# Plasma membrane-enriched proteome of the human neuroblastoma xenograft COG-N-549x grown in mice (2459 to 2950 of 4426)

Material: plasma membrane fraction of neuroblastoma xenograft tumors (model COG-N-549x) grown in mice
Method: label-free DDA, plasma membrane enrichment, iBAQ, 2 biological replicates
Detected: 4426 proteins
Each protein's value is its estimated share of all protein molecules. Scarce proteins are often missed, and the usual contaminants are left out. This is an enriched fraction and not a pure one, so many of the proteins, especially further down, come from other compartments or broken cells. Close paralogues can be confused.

SNRPA: 11 ppm, annotated in: nucleus
OGDH: 11 ppm, annotated in: mitochondrion and nucleus
ITGA2B: 11 ppm, annotated in: membrane
NUP58: 11 ppm, annotated in: nucleus and nuclear pore complex
GAB2: 11 ppm, annotated in: cytoplasm and cell membrane
TRIR: 11 ppm
PPT2: 11 ppm, annotated in: lysosome
HDGFL2: 11 ppm, annotated in: nucleus and cytoplasm
SNRPD3: 11 ppm, annotated in: cytoplasm and cytosol
TMEM132C: 11 ppm, annotated in: membrane
PPID: 11 ppm, annotated in: cytoplasm and nucleus
FZD5: 11 ppm, annotated in: cell membrane and Golgi
SUCLG1: 11 ppm, annotated in: mitochondrion
GOLM2: 11 ppm, annotated in: membrane
PTPRN: 11 ppm, annotated in: membrane and cytoplasmic vesicle
B3GAT3: 11 ppm, annotated in: Golgi
NBEA: 11 ppm, annotated in: cytoplasm and membrane
KIAA0319L: 11 ppm, annotated in: cytoplasmic granule membrane and Golgi
DGKK: 11 ppm, annotated in: cell membrane
STRN4: 11 ppm, annotated in: cytoplasm
GPR107: 11 ppm, annotated in: cell membrane and Golgi
ITPK1: 11 ppm
PRDX3: 11 ppm, annotated in: mitochondrion and cytoplasm
MOB4: 11 ppm, annotated in: cytoplasm and perinuclear region
LUC7L3: 11 ppm, annotated in: nucleus
TAOK1: 11 ppm, annotated in: cytoplasm
SMAP2: 11 ppm, annotated in: cytoplasm
CSNK1E: 11 ppm, annotated in: cytoplasm and nucleus
TUBGCP3: 11 ppm, annotated in: cytoplasm and cytoskeleton
ATP5IF1: 11 ppm, annotated in: mitochondrion
TRIM72: 11 ppm, annotated in: cell membrane and sarcolemma
METTL9: 11 ppm, annotated in: endoplasmic reticulum and mitochondrion
CTSA: 11 ppm, annotated in: lysosome
RAB33A: 11 ppm, annotated in: cell membrane
WFS1: 11 ppm, annotated in: endoplasmic reticulum and cytoplasmic vesicle
COG3: 11 ppm, annotated in: Golgi
SMAD4: 11 ppm, annotated in: cytoplasm and nucleus
CDKN2AIPNL: 11 ppm
TMEM106B: 11 ppm, annotated in: late endosome membrane and lysosome
RIMOC1: 11 ppm, annotated in: cytoplasm and cytosol
SLC27A2: 11 ppm, annotated in: endoplasmic reticulum and peroxisome
MBOAT2: 11 ppm, annotated in: endoplasmic reticulum
CHMP7: 11 ppm, annotated in: cytoplasm and nucleus
NDUFAF2: 11 ppm, annotated in: mitochondrion
SF3A1: 11 ppm, annotated in: nucleus
MAD2L1: 11 ppm, annotated in: nucleus and chromosome
THUMPD3: 11 ppm, annotated in: cytoplasm
NFASC: 11 ppm, annotated in: cell membrane and cell junction
POLR1C: 11 ppm, annotated in: nucleus and nucleolus
NHLRC2: 11 ppm, annotated in: cytoplasm and cytosol
CDH4: 11 ppm, annotated in: cell membrane
PPM1B: 11 ppm, annotated in: cytoplasm and cytosol
ELAVL3: 11 ppm
PSME3IP1: 11 ppm, annotated in: nucleus
C1QL1: 10 ppm, annotated in: secreted
PCYT1A: 10 ppm, annotated in: cytoplasm and cytosol
ATP11C: 10 ppm, annotated in: cell membrane and endoplasmic reticulum
PON3: 10 ppm, annotated in: secreted and extracellular space
ZC3H4: 10 ppm, annotated in: chromosome
NUP205: 10 ppm, annotated in: nucleus and nuclear pore complex
GSK3A: 10 ppm
MGAT5: 10 ppm, annotated in: Golgi and secreted
RABGAP1: 10 ppm, annotated in: cytoplasm and cytosol
RAB3B: 10 ppm, annotated in: cell membrane and Golgi
PLPBP: 10 ppm
ATG9A: 10 ppm, annotated in: preautophagosomal structure membrane and cytoplasmic vesicle
CLCN4: 10 ppm, annotated in: early endosome membrane and late endosome membrane
GOLT1B: 10 ppm, annotated in: Golgi
MT-CO1: 10 ppm, annotated in: mitochondrion
TBCD: 10 ppm, annotated in: cell junction and tight junction
RRAGC: 10 ppm, annotated in: cytoplasm and nucleus
ZFPL1: 10 ppm, annotated in: Golgi
PPP1R8: 10 ppm, annotated in: nucleus and cytoplasm
RPRD1B: 10 ppm, annotated in: nucleus
CPXM1: 10 ppm, annotated in: secreted
MPC2: 10 ppm, annotated in: mitochondrion
UBE2L6: 10 ppm
TSPAN33: 10 ppm, annotated in: cell membrane and cell junction
CMBL: 10 ppm, annotated in: cytoplasm and cytosol
SLC12A9: 10 ppm, annotated in: cell membrane and lysosome
TMEM115: 10 ppm, annotated in: Golgi
ABCC4: 10 ppm, annotated in: basolateral cell membrane and apical cell membrane
BAK1: 10 ppm, annotated in: mitochondrion
PTDSS1: 10 ppm, annotated in: endoplasmic reticulum
FUNDC2: 10 ppm, annotated in: mitochondrion and nucleus
TMEM14C: 10 ppm, annotated in: mitochondrion
MBOAT7: 9.9 ppm, annotated in: endoplasmic reticulum
CD163: 9.9 ppm, annotated in: secreted and cell membrane
UBLCP1: 9.9 ppm, annotated in: nucleus
MTOR: 9.9 ppm, annotated in: lysosome and endoplasmic reticulum
P3H3: 9.9 ppm, annotated in: endoplasmic reticulum
CYFIP2: 9.9 ppm, annotated in: cytoplasm and nucleus
ANKH: 9.9 ppm, annotated in: cell membrane
DCTN3: 9.8 ppm, annotated in: cytoplasm and cytoskeleton
HK2: 9.8 ppm, annotated in: mitochondrion and cytoplasm
PRRT2: 9.8 ppm, annotated in: cell membrane and presynaptic cell membrane
FBLL1: 9.8 ppm, annotated in: nucleus and nucleolus
UQCC1: 9.8 ppm, annotated in: mitochondrion and cytoplasmic vesicle
RNASEH2C: 9.7 ppm, annotated in: nucleus
SLC30A6: 9.7 ppm, annotated in: Golgi
TATDN1: 9.7 ppm, annotated in: nucleus
KPNA4: 9.7 ppm, annotated in: cytoplasm and nucleus
SPARC: 9.7 ppm, annotated in: secreted and extracellular space
CBFB: 9.7 ppm, annotated in: nucleus
SLC4A7: 9.7 ppm, annotated in: basolateral cell membrane and apical cell membrane
MCM5: 9.6 ppm, annotated in: nucleus and chromosome
LEMD2: 9.6 ppm, annotated in: nucleus and cytoplasm
NBAS: 9.6 ppm, annotated in: cytoplasm and endoplasmic reticulum
MCOLN1: 9.6 ppm, annotated in: late endosome membrane and lysosome
RGS19: 9.6 ppm, annotated in: membrane
MYG1: 9.6 ppm, annotated in: nucleus and nucleoplasm
APRT: 9.6 ppm, annotated in: cytoplasm
CTNND2: 9.5 ppm, annotated in: nucleus and cell junction
NDUFB6: 9.5 ppm, annotated in: mitochondrion
IGF1R: 9.5 ppm, annotated in: cell membrane
ZCCHC3: 9.5 ppm, annotated in: cytoplasm
DFFA: 9.5 ppm, annotated in: cytoplasm
SART3: 9.4 ppm, annotated in: nucleus and nucleoplasm
CFAP20: 9.4 ppm, annotated in: nucleus and cytoplasm
SMARCA4: 9.4 ppm, annotated in: nucleus
CD177: 9.4 ppm, annotated in: cell membrane and membrane raft
DCLK2: 9.4 ppm, annotated in: cytoplasm and cytoskeleton
PDLIM5: 9.4 ppm, annotated in: postsynaptic density and presynapse
RPE: 9.4 ppm
GOPC: 9.4 ppm, annotated in: cytoplasm and Golgi
FAM163A: 9.4 ppm, annotated in: membrane
MCU: 9.4 ppm, annotated in: mitochondrion
SNRPA1: 9.4 ppm, annotated in: nucleus
FKBP11: 9.4 ppm, annotated in: membrane
CHMP2B: 9.4 ppm, annotated in: cytoplasm and cytosol
ASS1: 9.4 ppm, annotated in: cytoplasm and cytosol
TMUB2: 9.3 ppm, annotated in: membrane
STMN3: 9.3 ppm, annotated in: Golgi and cell projection
SNW1: 9.3 ppm, annotated in: nucleus
MIEN1: 9.3 ppm, annotated in: cytoplasm and cytosol
AKR7A2/AKR7L: 9.3 ppm, annotated in: mitochondrion and Golgi
RNF121: 9.3 ppm, annotated in: endoplasmic reticulum
DPAGT1: 9.3 ppm, annotated in: endoplasmic reticulum
SMN1: 9.3 ppm, annotated in: nucleus and gem
AGFG1: 9.2 ppm, annotated in: nucleus and cytoplasmic vesicle
SCYL2: 9.2 ppm, annotated in: cytoplasmic vesicle and clathrin-coated vesicle
ACAD9: 9.2 ppm, annotated in: mitochondrion
TOMM5: 9.2 ppm, annotated in: mitochondrion
SBDS: 9.2 ppm, annotated in: cytoplasm and nucleus
SCN3B: 9.2 ppm, annotated in: cell membrane
VPS33A: 9.2 ppm, annotated in: cytoplasmic vesicle and late endosome membrane
PLPP3: 9.2 ppm, annotated in: cell membrane and basolateral cell membrane
TIMM8B: 9.2 ppm, annotated in: mitochondrion
IFIT5: 9.2 ppm, annotated in: cell projection and ruffle membrane
GLTP: 9.1 ppm, annotated in: cytoplasm
EIF4B: 9.1 ppm
ATP6V0A2: 9.1 ppm, annotated in: cell membrane and endosome membrane
DDI2: 9.1 ppm, annotated in: cytoplasm and cytosol
ARIH2: 9.1 ppm, annotated in: nucleus and cytoplasm
CLCN5: 9.1 ppm, annotated in: Golgi and endosome membrane
AAGAB: 9.1 ppm, annotated in: cytoplasm and cytosol
ACADVL: 9 ppm, annotated in: mitochondrion
ABHD17C: 9 ppm, annotated in: recycling endosome membrane and cell projection
NDUFAF4: 9 ppm, annotated in: mitochondrion and membrane
CUL1: 9 ppm
SCPEP1: 9 ppm, annotated in: secreted
EPHX2: 9 ppm, annotated in: cytoplasm and peroxisome
MICAL1: 9 ppm, annotated in: cytoplasm and cytoskeleton
DHPS: 9 ppm
PAK4: 8.9 ppm, annotated in: cytoplasm
SLC30A9: 8.9 ppm, annotated in: mitochondrion and nucleus
ITGB5: 8.9 ppm, annotated in: cell membrane
ENTPD3: 8.9 ppm, annotated in: cell membrane
TSTD1: 8.9 ppm, annotated in: cytoplasm and perinuclear region
ANKFY1: 8.9 ppm, annotated in: cytoplasm and endosome membrane
LRPAP1: 8.9 ppm, annotated in: rough endoplasmic reticulum lumen and endoplasmic reticulum
DCAF7: 8.9 ppm, annotated in: cytoplasm and nucleus
UNC5A: 8.9 ppm, annotated in: cell membrane and membrane raft
ROBO2: 8.9 ppm, annotated in: membrane
PGM2: 8.9 ppm, annotated in: cytoplasm and cytosol
NUDT3: 8.8 ppm, annotated in: cytoplasm and nucleus
PLCG1: 8.8 ppm, annotated in: cell projection and lamellipodium
WDR5: 8.8 ppm, annotated in: nucleus
PPP1R11: 8.8 ppm
SEC24D: 8.8 ppm, annotated in: cytoplasmic vesicle and copii-coated vesicle membrane
GYG1: 8.8 ppm, annotated in: cytoplasm and nucleus
CLTCL1: 8.7 ppm, annotated in: cytoplasmic vesicle membrane and membrane
ASAH1: 8.7 ppm, annotated in: lysosome and secreted
STAM2: 8.7 ppm, annotated in: cytoplasm and early endosome membrane
STXBP4: 8.7 ppm, annotated in: cytoplasm
CELF3: 8.7 ppm, annotated in: nucleus and cytoplasm
EPB41L2: 8.7 ppm, annotated in: cytoplasm and cytoskeleton
BRIX1: 8.6 ppm, annotated in: nucleus and nucleolus
MFF: 8.6 ppm, annotated in: mitochondrion and peroxisome
CLN6: 8.6 ppm, annotated in: endoplasmic reticulum
PABPC4: 8.6 ppm, annotated in: cytoplasm
MAPRE2: 8.6 ppm, annotated in: cytoplasm and cytoskeleton
GLCCI1: 8.6 ppm
SFT2D2: 8.6 ppm, annotated in: membrane
Q6ZSR9, Uncharacterized protein FLJ45252: 8.6 ppm
CRABP1: 8.6 ppm, annotated in: cytoplasm
ELMO2: 8.6 ppm, annotated in: cytoplasm and cytosol
LRRC8D: 8.6 ppm, annotated in: cell membrane and endoplasmic reticulum
NEDD4L: 8.5 ppm, annotated in: cytoplasm and Golgi
APBB1: 8.5 ppm, annotated in: cell membrane and cytoplasm
MAOB: 8.5 ppm, annotated in: mitochondrion
TES: 8.5 ppm, annotated in: cytoplasm and cell junction
VPS18: 8.5 ppm, annotated in: late endosome membrane and lysosome
SNRPN/SNRPB: 8.5 ppm, annotated in: nucleus
MLST8: 8.5 ppm, annotated in: lysosome and cytoplasm
RGMB: 8.5 ppm, annotated in: cell membrane and membrane raft
XRN2: 8.5 ppm, annotated in: nucleus and nucleolus
PCBP4: 8.5 ppm, annotated in: cytoplasm
EXOC2: 8.5 ppm, annotated in: midbody and midbody ring
ANXA11: 8.5 ppm, annotated in: cytoplasm and melanosome
ERC1: 8.5 ppm, annotated in: cytoplasm and cytoskeleton
PDPK1/PDPK2P: 8.5 ppm, annotated in: cytoplasm and nucleus
NAGK: 8.5 ppm
RANBP6: 8.5 ppm, annotated in: cytoplasm and nucleus
TOMM7: 8.4 ppm, annotated in: mitochondrion
PRPF31: 8.4 ppm, annotated in: nucleus and cajal body
ARL10: 8.4 ppm
SMPD3: 8.4 ppm, annotated in: Golgi and cell membrane
MTCL3: 8.4 ppm, annotated in: membrane
PNO1: 8.4 ppm, annotated in: nucleus and nucleolus
YTHDF2: 8.4 ppm, annotated in: cytoplasm and cytosol
TSNAX: 8.4 ppm, annotated in: cytoplasm and perinuclear region
UFD1: 8.4 ppm, annotated in: nucleus and cytoplasm
HCFC1: 8.4 ppm, annotated in: cytoplasm and nucleus
ACSL4: 8.3 ppm, annotated in: mitochondrion and peroxisome
XPO6: 8.3 ppm, annotated in: nucleus and cytoplasm
GHRH: 8.3 ppm, annotated in: secreted
CELSR2: 8.2 ppm, annotated in: cell membrane
CAMK1D: 8.2 ppm, annotated in: cytoplasm and nucleus
ECPAS: 8.2 ppm, annotated in: endoplasmic reticulum and endosome
ABHD13: 8.2 ppm, annotated in: membrane
SHMT2: 8.2 ppm, annotated in: mitochondrion and cytoplasm
GOLGA2: 8.2 ppm, annotated in: Golgi and endoplasmic reticulum
LAMB1: 8.2 ppm, annotated in: secreted and extracellular space
TBP/TBPL2: 8.1 ppm, annotated in: nucleus
COASY: 8.1 ppm, annotated in: cytoplasm and mitochondrion
FXR1: 8.1 ppm, annotated in: cytoplasm and cytoplasmic ribonucleoprotein granule
LPCAT3: 8.1 ppm, annotated in: endoplasmic reticulum
PDZD11: 8.1 ppm, annotated in: secreted and cytoplasm
PNPO: 8.1 ppm
WDR12: 8.1 ppm, annotated in: nucleus and nucleolus
PPP1R2B/PPP1R2: 8.1 ppm
MYO1D: 8.1 ppm, annotated in: cytoplasm and perikaryon
SLC12A4: 8.1 ppm, annotated in: cell membrane
SEPTIN3: 8 ppm, annotated in: cytoplasm and cytoskeleton
POLR3A: 8 ppm, annotated in: nucleus and cytoplasm
BAG2: 8 ppm
CCDC134: 8 ppm, annotated in: endoplasmic reticulum and secreted
SLIRP: 8 ppm, annotated in: mitochondrion and nucleus
RSL1D1: 8 ppm, annotated in: nucleus and nucleolus
SYT7: 8 ppm, annotated in: cell membrane and presynaptic cell membrane
HMGCS1: 7.9 ppm, annotated in: cytoplasm
CPNE2: 7.9 ppm, annotated in: cytoplasm and nucleus
DAGLB: 7.9 ppm, annotated in: cell membrane
RDH14: 7.9 ppm
MCC: 7.9 ppm, annotated in: cell membrane and cell projection
PEDS1: 7.9 ppm, annotated in: endoplasmic reticulum
PGAP1: 7.9 ppm, annotated in: endoplasmic reticulum
MACF1: 7.9 ppm, annotated in: cytoplasm and cytoskeleton
COMMD1: 7.9 ppm, annotated in: nucleus and cytoplasm
SLC36A4: 7.9 ppm, annotated in: lysosome
UBTF: 7.9 ppm, annotated in: nucleus and nucleolus
RAB31: 7.9 ppm, annotated in: Golgi and early endosome
GDA: 7.9 ppm
PAWR: 7.8 ppm, annotated in: cytoplasm and nucleus
EXOC8: 7.8 ppm, annotated in: cytoplasm and perinuclear region
APLP1: 7.8 ppm, annotated in: cell membrane and cytoplasm
ARL2BP: 7.8 ppm, annotated in: cytoplasm and mitochondrion
UBE3A: 7.8 ppm, annotated in: cytoplasm and nucleus
PON1: 7.8 ppm, annotated in: secreted and extracellular space
SLC38A9: 7.8 ppm, annotated in: lysosome and late endosome membrane
FNTB: 7.8 ppm
SRRT: 7.8 ppm, annotated in: nucleus and nucleoplasm
CLVS2: 7.7 ppm, annotated in: Golgi and cytoplasmic vesicle
TCEAL5: 7.7 ppm, annotated in: nucleus
FAM3C: 7.7 ppm, annotated in: secreted and cytoplasmic vesicle
SDF4: 7.7 ppm, annotated in: Golgi and cytoplasm
ABHD16A: 7.7 ppm, annotated in: membrane
APOE: 7.7 ppm, annotated in: secreted and extracellular space
MAN1A1: 7.7 ppm, annotated in: Golgi
MRC1: 7.7 ppm, annotated in: endosome membrane and cell membrane
SEC24B: 7.7 ppm, annotated in: cytoplasmic vesicle and copii-coated vesicle membrane
SWAP70: 7.7 ppm, annotated in: cytoplasm and cell membrane
UPF1: 7.7 ppm, annotated in: cytoplasm and p-body
SLC41A3: 7.6 ppm, annotated in: mitochondrion
TSPAN3: 7.6 ppm, annotated in: membrane
GHDC: 7.6 ppm, annotated in: endoplasmic reticulum and nucleus
DOCK7: 7.6 ppm, annotated in: cell projection and axon
ZC3HC1: 7.6 ppm, annotated in: nucleus
SMARCA5: 7.6 ppm, annotated in: nucleus and chromosome
BABAM1: 7.6 ppm, annotated in: cytoplasm and nucleus
CERT1: 7.6 ppm, annotated in: cytoplasm and Golgi
NUDT16: 7.6 ppm, annotated in: nucleus and nucleoplasm
SF3B4: 7.6 ppm, annotated in: nucleus
PDCL3: 7.6 ppm, annotated in: cytoplasm and perinuclear region
PLCB4: 7.5 ppm, annotated in: cell membrane
SUN2: 7.5 ppm, annotated in: nucleus and endosome membrane
REEP4: 7.5 ppm, annotated in: endoplasmic reticulum
CAPN1: 7.5 ppm, annotated in: cytoplasm and cell membrane
CT47A1: 7.5 ppm
TCP11L1: 7.5 ppm
ACTA1: 7.5 ppm, annotated in: cytoplasm and cytoskeleton
ARFGEF1: 7.5 ppm, annotated in: cytoplasm and perinuclear region
RPS4Y1: 7.5 ppm
KCTD5: 7.5 ppm, annotated in: cytoplasm and cytosol
MTARC1: 7.4 ppm, annotated in: mitochondrion and membrane
SLC1A3: 7.4 ppm, annotated in: cell membrane
MAVS: 7.4 ppm, annotated in: mitochondrion and peroxisome
LAMC1: 7.4 ppm, annotated in: secreted and extracellular space
POMK: 7.4 ppm, annotated in: endoplasmic reticulum
MED14: 7.4 ppm, annotated in: nucleus
RAB30: 7.4 ppm, annotated in: membrane and Golgi
ARHGEF28: 7.4 ppm, annotated in: cytoplasm and cell membrane
DLST: 7.4 ppm, annotated in: mitochondrion and nucleus
LARP1: 7.4 ppm, annotated in: cytoplasm and cytoplasmic granule
RHOQ: 7.4 ppm, annotated in: cytoplasm and cell membrane
CPLX1: 7.4 ppm, annotated in: cytoplasm and cytosol
TBPL1: 7.4 ppm, annotated in: cytoplasm and nucleus
IQSEC1: 7.4 ppm, annotated in: cytoplasm and nucleus
PSMG1: 7.4 ppm, annotated in: cytoplasm and endoplasmic reticulum
MIEF1: 7.3 ppm, annotated in: mitochondrion
KLC2: 7.3 ppm, annotated in: cytoplasm and cytoskeleton
KCNMA1: 7.3 ppm, annotated in: cell membrane
ALG6: 7.3 ppm, annotated in: endoplasmic reticulum
HAX1: 7.3 ppm, annotated in: mitochondrion and endoplasmic reticulum
ARL2: 7.3 ppm, annotated in: mitochondrion and cytoplasm
TM9SF1: 7.3 ppm, annotated in: lysosome and cytoplasmic vesicle
VPS33B: 7.3 ppm, annotated in: late endosome membrane and lysosome
P2RX4: 7.3 ppm, annotated in: cell membrane and lysosome
NUTF2: 7.3 ppm, annotated in: cytoplasm and cytosol
UXT: 7.3 ppm, annotated in: cytoplasm and nucleus
DNM3: 7.3 ppm, annotated in: cytoplasm and cytoskeleton
METAP1: 7.3 ppm, annotated in: cytoplasm
NGFR: 7.3 ppm, annotated in: cell membrane and cytoplasm
POLR2J3/POLR2J2/POLR2J: 7.2 ppm, annotated in: nucleus
MOB1A/MOB1B: 7.2 ppm
PTBP2: 7.2 ppm, annotated in: nucleus
TPRG1L: 7.2 ppm, annotated in: cytoplasmic vesicle and secretory vesicle
SLC35B4: 7.2 ppm, annotated in: endoplasmic reticulum
POFUT1: 7.2 ppm, annotated in: endoplasmic reticulum
TIMM22: 7.2 ppm, annotated in: mitochondrion
NXN: 7.2 ppm, annotated in: cytoplasm and cytosol
GET1: 7.2 ppm, annotated in: endoplasmic reticulum
CD36: 7.2 ppm, annotated in: cell membrane and membrane raft
MTA2: 7.1 ppm, annotated in: nucleus
TCEA1: 7.1 ppm, annotated in: nucleus
TNFAIP8: 7.1 ppm, annotated in: cytoplasm
SEPHS1: 7.1 ppm, annotated in: cell membrane and nucleus
WASHC5: 7.1 ppm, annotated in: cytoplasm and cytosol
MRC2: 7.1 ppm, annotated in: membrane
ZDHHC13: 7.1 ppm, annotated in: Golgi and cytoplasmic vesicle membrane
HDLBP: 7.1 ppm, annotated in: cytoplasm and nucleus
DCHS1: 7.1 ppm, annotated in: cell membrane
HP1BP3: 7 ppm, annotated in: nucleus and chromosome
CCDC90B: 7 ppm, annotated in: mitochondrion
TOP1: 7 ppm, annotated in: nucleus and nucleolus
RO60: 7 ppm, annotated in: cytoplasm
NUDCD2: 7 ppm, annotated in: chromosome and centromere
RET: 7 ppm, annotated in: cell membrane and endosome membrane
DPP6: 7 ppm, annotated in: cell membrane
FKBP15: 7 ppm, annotated in: cytoplasm and cell projection
BMERB1: 6.9 ppm
XPR1: 6.9 ppm, annotated in: cell membrane
ZRANB2: 6.9 ppm, annotated in: nucleus
MFGE8: 6.9 ppm, annotated in: membrane and secreted
SAAL1: 6.9 ppm, annotated in: nucleus
KCNK3: 6.9 ppm, annotated in: cell membrane
CCDC6: 6.9 ppm, annotated in: cytoplasm and cytoskeleton
PAIP2: 6.9 ppm, annotated in: cytoplasm
CPT1C: 6.9 ppm, annotated in: cell projection and dendrite
GMPPB: 6.8 ppm, annotated in: cytoplasm
C1orf198: 6.8 ppm, annotated in: cytoplasm
SYVN1: 6.8 ppm, annotated in: endoplasmic reticulum
KCNH1: 6.8 ppm, annotated in: cell membrane and nucleus
TRAPPC13: 6.8 ppm
PALS2: 6.8 ppm, annotated in: membrane
SF3A2: 6.8 ppm, annotated in: nucleus
TFCP2: 6.8 ppm, annotated in: nucleus
TBC1D24: 6.8 ppm, annotated in: cell membrane and cytoplasm
MYH4: 6.8 ppm, annotated in: cytoplasm and myofibril
AAK1: 6.7 ppm, annotated in: cell membrane and membrane
SPAST: 6.7 ppm, annotated in: membrane and endoplasmic reticulum
STAT3: 6.7 ppm, annotated in: cytoplasm and nucleus
PIGX: 6.7 ppm, annotated in: endoplasmic reticulum
NCS1: 6.7 ppm, annotated in: Golgi and postsynaptic density
POLN: 6.7 ppm, annotated in: nucleus
VPS37A: 6.7 ppm, annotated in: late endosome membrane and nucleus
RGS5: 6.7 ppm, annotated in: cytoplasm and membrane
CLCC1: 6.7 ppm, annotated in: endoplasmic reticulum
RBM25: 6.7 ppm, annotated in: nucleus and cytoplasm
FBXO22: 6.6 ppm, annotated in: cytoplasm and nucleus
PARVB: 6.6 ppm, annotated in: cell junction and focal adhesion
ACBD5: 6.6 ppm, annotated in: peroxisome
EXOC3: 6.6 ppm, annotated in: cytoplasm and perinuclear region
GPX3: 6.6 ppm, annotated in: secreted
DLAT: 6.6 ppm, annotated in: mitochondrion
VPS36: 6.6 ppm, annotated in: cytoplasm and endosome
ROCK2: 6.6 ppm, annotated in: cytoplasm and cell membrane
GPHN: 6.6 ppm, annotated in: postsynaptic cell membrane and cell membrane
PTPN9: 6.6 ppm, annotated in: cytoplasm
LNPEP: 6.6 ppm, annotated in: cell membrane and secreted
ADAM22: 6.6 ppm, annotated in: cell membrane and cell projection
IGF2BP3: 6.6 ppm, annotated in: nucleus and cytoplasm
ZDHHC5: 6.6 ppm, annotated in: cell membrane and synapse
SLC30A5: 6.5 ppm, annotated in: Golgi and cytoplasmic vesicle
SH2D3C: 6.5 ppm, annotated in: cytoplasm and cell membrane
ADPRHL1: 6.5 ppm, annotated in: cytoplasm and myofibril
MON1B: 6.5 ppm
USP19: 6.5 ppm, annotated in: endoplasmic reticulum
VPS11: 6.5 ppm, annotated in: endosome and late endosome membrane
EXOSC4: 6.5 ppm, annotated in: cytoplasm and nucleus
ARMC10: 6.5 ppm, annotated in: endoplasmic reticulum and mitochondrion
RAD51C: 6.5 ppm, annotated in: nucleus and cytoplasm
NHEJ1: 6.5 ppm, annotated in: nucleus and chromosome
RBM14: 6.5 ppm, annotated in: nucleus and nucleolus
LRRFIP1: 6.5 ppm, annotated in: nucleus and cytoplasm
ADISSP: 6.4 ppm, annotated in: secreted
RAB39A: 6.4 ppm, annotated in: cell membrane and cytoplasmic vesicle
THUMPD1: 6.4 ppm
EYA3: 6.4 ppm, annotated in: cytoplasm and nucleus
STK26: 6.4 ppm, annotated in: cytoplasm and Golgi
PPIH: 6.4 ppm, annotated in: nucleus and cytoplasm
ACO1: 6.4 ppm, annotated in: cytoplasm and cytosol
DCTN4: 6.4 ppm, annotated in: cytoplasm and cytoskeleton
CMTM6: 6.4 ppm, annotated in: cell membrane and early endosome membrane
HEATR6: 6.4 ppm
ATRN: 6.4 ppm, annotated in: cell membrane and secreted
ANTXR1: 6.4 ppm, annotated in: cell membrane and cell projection
DLG4: 6.4 ppm, annotated in: cell membrane and postsynaptic density
PLGRKT: 6.4 ppm, annotated in: cell membrane
PASK: 6.4 ppm, annotated in: cytoplasm and nucleus
NECAP2: 6.4 ppm, annotated in: cytoplasmic vesicle and clathrin-coated vesicle membrane
PYM1: 6.3 ppm, annotated in: cytoplasm and nucleus
LCMT1: 6.3 ppm
GATD1: 6.3 ppm, annotated in: secreted and early endosome
OSTM1: 6.3 ppm, annotated in: lysosome
ARL5B: 6.3 ppm
KIAA2013: 6.3 ppm, annotated in: membrane
NUBP1: 6.3 ppm, annotated in: cytoplasm and nucleus
BMPR1A: 6.3 ppm, annotated in: cell membrane and cell surface
UBQLN4: 6.3 ppm, annotated in: nucleus and cytoplasm
ETFA: 6.3 ppm, annotated in: mitochondrion
NDUFB5: 6.3 ppm, annotated in: mitochondrion
ALG12: 6.3 ppm, annotated in: endoplasmic reticulum
PIP4K2C: 6.3 ppm, annotated in: endoplasmic reticulum and cytoplasm
VAV2: 6.3 ppm
DDX19B: 6.3 ppm, annotated in: cytoplasm and nucleus
CRADD: 6.2 ppm, annotated in: cytoplasm and nucleus
PRKCA: 6.2 ppm, annotated in: cytoplasm and cell membrane
MSH2: 6.2 ppm, annotated in: nucleus and chromosome
WASF2: 6.2 ppm, annotated in: cytoplasm and cytoskeleton
RRM2: 6.2 ppm, annotated in: cytoplasm and nucleus
TBC1D5: 6.2 ppm, annotated in: endosome membrane and cytoplasmic vesicle
WDR26: 6.2 ppm, annotated in: cytoplasm and nucleus
TXNL4A: 6.2 ppm, annotated in: nucleus
EIF2A: 6.1 ppm
DNAJB4: 6.1 ppm, annotated in: cytoplasm and cell membrane
EIF5: 6.1 ppm, annotated in: cytoplasm
C4A/C4B: 6.1 ppm, annotated in: secreted and synapse
TMEM245: 6.1 ppm, annotated in: membrane
CDV3: 6.1 ppm, annotated in: cytoplasm
BNIP1: 6.1 ppm, annotated in: endoplasmic reticulum and mitochondrion
HOOK3: 6.1 ppm, annotated in: cytoplasm and cytoskeleton
RLIG1: 6.1 ppm
TOR2A: 6.1 ppm, annotated in: endoplasmic reticulum
SLC18A2: 6.1 ppm, annotated in: cytoplasmic vesicle and secretory vesicle
TMEM94: 6.1 ppm, annotated in: endoplasmic reticulum
CDK5RAP3: 6 ppm, annotated in: endoplasmic reticulum and cytoplasm
TAB1: 6 ppm, annotated in: cytoplasm and cytosol
PCDHB2: 6 ppm, annotated in: cell membrane
F2: 6 ppm, annotated in: secreted and extracellular space
TSPAN14: 6 ppm, annotated in: cell membrane
CHST12: 6 ppm, annotated in: Golgi
MCF2L: 6 ppm, annotated in: cytoplasm and cell membrane
SARNP: 6 ppm, annotated in: nucleus
TBK1: 6 ppm, annotated in: cytoplasm
ADGRL2: 6 ppm, annotated in: postsynaptic cell membrane
RIPOR1: 6 ppm, annotated in: cytoplasm and Golgi
RALBP1: 6 ppm, annotated in: cell membrane and cytoplasm
KIAA1549: 6 ppm, annotated in: membrane and cell projection
AP1S2: 5.9 ppm, annotated in: Golgi and cytoplasmic vesicle membrane
UNC93B1: 5.9 ppm, annotated in: endoplasmic reticulum and endosome
COG4: 5.9 ppm, annotated in: cytoplasm and cytosol
ERGIC2: 5.9 ppm, annotated in: endoplasmic reticulum and Golgi
PDLIM4: 5.9 ppm, annotated in: cytoplasm and cytoskeleton
CD34: 5.9 ppm, annotated in: membrane
NCAPH: 5.9 ppm, annotated in: nucleus and cytoplasm
SLCO3A1: 5.9 ppm, annotated in: basolateral cell membrane and apical cell membrane
SF3B2: 5.9 ppm, annotated in: nucleus
RRBP1: 5.9 ppm, annotated in: endoplasmic reticulum
INPP1: 5.9 ppm
TRAM1L1: 5.9 ppm, annotated in: endoplasmic reticulum